Chlorocebus sabaeus DNTTIP1, Deoxynucleotidyltransferase terminal interacting protein 1

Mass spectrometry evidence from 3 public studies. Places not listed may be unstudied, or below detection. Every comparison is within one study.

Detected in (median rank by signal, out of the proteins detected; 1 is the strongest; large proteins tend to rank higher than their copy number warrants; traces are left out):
Vero E6 cells (Chlorocebus sabaeus with Severe acute respiratory syndrome coronavirus 2): no. 3000 of 5200 (2 studies, 1800 to 4100)
Vero E6 cells: no. 3100 of 5100 (2 studies, 2000 to 4100)
COS-7 cells: no. 4600 of 7900 (1 study)